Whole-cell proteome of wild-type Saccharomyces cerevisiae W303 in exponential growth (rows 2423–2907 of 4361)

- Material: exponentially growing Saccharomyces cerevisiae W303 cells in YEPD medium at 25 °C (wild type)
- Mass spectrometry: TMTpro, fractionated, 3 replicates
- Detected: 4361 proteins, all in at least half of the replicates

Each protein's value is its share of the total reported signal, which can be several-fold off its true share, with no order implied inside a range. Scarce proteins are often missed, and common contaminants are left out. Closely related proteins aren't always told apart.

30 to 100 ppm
- ABZ2
- ACK1
- ADD66
- AGC1
- AGE2
- AIM6
- AKR1
- ALG1
- ALG5
- ALG8
- ALR1
- ALY1
- ANR2
- AOS1
- APC4
- APL3
- APM3
- ARA2
- ARG3
- ASG1
- ASI1
- ASI3
- ASM4
- AST1
- ATE1
- ATG19
- ATG21
- ATG26
- ATG8
- ATO3
- ATP10
- ATP16
- ATX1
- AVT3
- AXL2
- BAR1
- BAS1
- BCD1
- BCH2
- BDH1
- BEM4
- BET3
- BET4
- BIO2
- BOS1
- BRE2
- BRF1
- BRN1
- BTS1
- BUD23
- BYE1
- CAB5
- CAC2
- CAF130
- CBF2
- CBP2
- CCC1
- CDC16
- CDC34
- CDC4
- CDC42
- CEF1
- CIN8
- CLA4
- CMC1
- CMC2
- CNM67
- COA1
- COQ11
- COQ2
- COQ3
- COX11
- COX12
- COX14
- COX6
- CRM2
- CRZ1
- CST6
- CTF18
- CTI6
- CTP1
- CTS2
- CUS1
- CUZ1
- CWC25
- CYK3
- CYT2
- DAL81
- DAP1
- DAS2
- DBF20
- DDP1
- DFM1
- DFR1
- DGA1
- DIA1
- DIA4
- DID4
- DMA1
- DOT6
- DPP1
- DSD1
- EAF3
- EAR1
- ECM21
- ECM38
- EFM3
- EKI1
- ERG25
- EUG1
- EXO84
- FIP1
- FLC1
- FMN1
- FMP46
- FOB1
- FOL3
- FSH3
- GAL83
- GAT1
- GCN2
- GCV3
- GDS1
- GEP3
- GID7
- GIP4
- GIT1
- GLC8
- GNT1
- GPA2
- GPI13
- GPN3
- GRH1
- GRR1
- GRX4
- GTR1
- GTT3
- HAL9
- HAP1
- HBT1
- HDA1
- HDA3
- HEM4
- HER1
- HFI1
- HIR2
- HIR3
- HIS2
- HOS4
- HPA3
- HPM1
- HSU1
- HTL1
- HYM1
- ICP55
- IES4
- IFA38
- IFH1
- IGO2
- IMO32
- IMP2'
- INM1
- INM2
- IOC2
- IPI1
- IQG1
- IRC20
- IRC21
- IRC22
- IRC25
- IRC5
- ISA2
- IST1
- IZH2
- JAC1
- JEM1
- JIP4
- JLP2
- KHA1
- LAS1
- LDH1
- LIP2
- LNP1
- LOA1
- LOT6
- LRG1
- LSB1
- LSB6
- LSM1
- LSM7
- LTE1
- MAC1
- MAD2
- MAM3
- MCA1
- MCD1
- MCT1
- MDV1
- MEC1
- MED4
- MED8
- MET14
- MGA2
- MGS1
- MHT1
- MIG1
- MKC7
- MKS1
- MLH1
- MMT1
- MNR2
- MOB1
- MPE1
- MPM1
- MRP17
- MRPL23
- MRPL27
- MRPL31
- MRPL33
- MRPL39
- MRPL50
- MRPL8
- MRPS8
- MRS1
- MRX9
- MSE1
- MSH3
- MSM1
- MSN2
- MSS2
- MST1
- MTC5
- MTD1
- MUD2
- MZM1
- NAS2
- NAT3
- NBP35
- NCA2
- NCB2
- NDC80
- NEL1
- NGL1
- NGR1
- NHA1
- NHP10
- NIT2
- NNF2
- NPP1
- NPR1
- NPY1
- NSI1
- NTA1
- NTC20
- NTH2
- NTO1
- OCA4
- OCA5
- OPI1
- OPI10
- OPT1
- ORC6
- OSW7
- OTU1
- OXA1
- OYE3
- PAN2
- PBA1
- PBN1
- PBP4
- PCC1
- PDR1
- PER33
- PET127
- PET191
- PEX14
- PEX22
- PEX8
- PFD1
- PFK26
- PGA2
- PGC1
- PHA2
- PIB2
- PIF1
- PIR1
- PIS1
- PKR1
- PLP1
- PMD1
- POP3
- PPM1
- PRP11
- PRP24
- PRP3
- PRP39
- PRP4
- PRP42
- PSK2
- PSR1
- PST1
- PTC1
- PTP1
- PUF2
- PXL1
- RAD16
- RAD5
- RAD53
- RAM2
- RAX1
- RBL2
- RCO1
- RFC5
- RFT1
- RFU1
- RGA1
- RGI1
- RHB1
- RIB1
- RIB5
- RIM20
- RKM2
- RKM3
- RLF2
- RMD1
- RNH201
- ROD1
- ROY1
- RPB10
- RPB5
- RPH1
- RPL14B
- RPL17A
- RPL26B
- RPL31A
- RPL7A
- RPN13
- RPP1B
- RSC30
- RSE1
- RSM19
- RTC1
- RTR1
- RTT102
- RTT106
- RTT109
- RXT2
- SAM35
- SAM37
- SAP1
- SBE22
- SBH2
- SCO1
- SCY1
- SDT1
- SEA4
- SEC12
- SEC2
- SEC9
- SEN54
- SET3
- SGF73
- SGN1
- SIF2
- SIP1
- SIP3
- SIT4
- SLF1
- SLG1
- SLM5
- SLN1
- SLU7
- SMB1
- SMC5
- SMD1
- SNF5
- SNX41
- SOK1
- SOK2
- SPC105
- SPC34
- SPE2
- SPL2
- SPO7
- SPT23
- SRB2
- SRP102
- SRY1
- SSH4
- SSK2
- SSL1
- SSY5
- STE11
- STE12
- STE13
- STE4
- STF1
- STR2
- SUA7
- SUR2
- SUV3
- SWI4
- SYG1
- TAF11
- TAF7
- TAP42
- TBF1
- TDA2
- TES1
- TEX1
- TFB3
- TFB6
- THI20
- TIP41
- TMA17
- TMT1
- TOM22
- TOM5
- TOR2
- TOS7
- TPK2
- TPM2
- TRM7
- TRM9
- TRS85
- TRX3
- TSA2
- TSC3
- UIP3
- UNG1
- UPC2
- URH1
- UTP30
- UTR1
- UTR4
- VAM6
- VHS2
- VIR1
- VMA22
- VNX1
- VOA1
- VPS33
- VPS52
- VPS60
- VPS62
- VPS75
- WHI3
- YAE1
- YAP1
- YCG1
- YCL012C
- YCR043C
- YCS4
- YDL073W
- YDR262W
- YDR391C
- YEH1
- YEH2
- YEL043W
- YGL039W
- YGL114W
- YGR283C
- YHR045W
- YHR097C
- YHR112C
- YHR202W
- YMC2
- YML079W
- YML096W
- YMR102C
- YMR209C
- YMR295C
- YMR31
- YMR310C
- YND1
- YNL040W
- YNR048W
- YPD1
- YPI1
- YPL150W
- YPQ1
- YPR022C
- YPR089W
- YRA2
- YRO2